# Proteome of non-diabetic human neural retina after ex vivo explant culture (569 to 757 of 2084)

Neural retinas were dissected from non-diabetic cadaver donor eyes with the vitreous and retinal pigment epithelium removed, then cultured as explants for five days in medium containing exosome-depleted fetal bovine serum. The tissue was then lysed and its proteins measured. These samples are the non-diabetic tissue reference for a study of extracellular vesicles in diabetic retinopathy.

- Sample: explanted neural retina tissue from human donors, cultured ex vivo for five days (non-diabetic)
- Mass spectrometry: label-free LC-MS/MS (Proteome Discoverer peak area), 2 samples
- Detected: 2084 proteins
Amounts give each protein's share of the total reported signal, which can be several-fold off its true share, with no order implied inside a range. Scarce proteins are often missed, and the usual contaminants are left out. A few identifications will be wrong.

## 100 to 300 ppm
- ABHD10
- ACO1
- ACOT7
- ACP1
- AKR1A1
- ALDH1A1
- ALDH3A2
- ALDH6A1
- ALDH7A1
- AP1B1
- AP2A1
- ARL6IP5
- ATP2B2
- ATP5F1E
- ATP5ME
- ATP5PF
- ATP6V0D1
- ATP6V1F
- ATP6V1G1
- ATP6V1G2
- BCL2L13
- BDH2
- CAPZA1
- CD59
- CD81
- CDC42
- CIRBP
- CKAP4
- CMPK1
- CTNNA2
- CTSB
- CYB5R3
- CYC1
- DCLK1
- DDT
- DDX1
- DDX17
- DDX5
- DLD
- DLST
- DNAJA2
- DNAJC5
- DNM2
- DYNLL1
- EEF1D
- EIF4A1
- EIF4A2
- ELAVL1
- EPB41L1
- ERP29
- ETFA
- F3
- FBXO2
- FH
- FKBP2
- FLNB
- FLNC
- FLT1
- GNGT1
- GPM6A
- GPM6B
- GSS
- GSTO1
- H1-5
- HADHA
- HDGF
- HINT2
- HMGN1
- HNRNPUL2-BSCL2
- HPRT1
- HSPA4
- IDH3B
- IGKC
- ILF2
- IMMT
- ISOC2
- KHDRBS1
- LGALSL
- LIN7A
- LIN7C
- LMNB1
- MAP1LC3A
- MAP1LC3B
- MAP4
- MAPRE1
- MAPRE2
- MPP2
- MSI1
- MSI2
- MXRA7
- MYH10
- MYH11
- MYH14
- NAPA
- NAPB
- NDUFA4L2
- NDUFA5
- NDUFA6
- NDUFA9
- NDUFS2
- NDUFS3
- NDUFV1
- NES
- NIPSNAP2
- NIT1
- NUDT4
- OGDH
- OLA1
- OPN1LW
- OXCT1
- PABPC1
- PABPC4
- PAFAH1B2
- PAICS
- PCBP4
- PCMT1
- PDCD6IP
- PDHA1
- PDXK
- PGLS
- PHGDH
- PICALM
- PLEC
- PON2
- PPP2CA
- PRKCA
- PRKCSH
- PSMA2
- PSMA7
- PSMB1
- PSMB2
- PTMA
- PURB
- RAB5A
- RAB5B
- RAB5C
- RALY
- RBMX
- RBMXL1
- RBP1
- RDH12
- RGR
- RHOB
- RPA2
- RPL12
- RPL13
- RPL14
- RPL18A
- RPL21
- RPL23
- RPL23A
- RPL24
- RPL27A
- RPL30
- RPL4
- RPL5
- RPL6
- RPN1
- RPS14
- RPS20
- RPS23
- RPS6
- RTRAF
- S100A11
- SELENBP1
- SEPTIN4
- SERPINB1
- SFXN1
- SFXN3
- SGTA
- SLC25A13
- SNCG
- SNRPB2
- SNRPD3
- SRP9
- SSB
- STX1B
- SUCLA2
- SUMO2
- SV2B
- TARS1
- TMED7
- TOMM70
- TOP2B
- TPPP
- TPT1
- UQCRB
- VAPA
- VAPB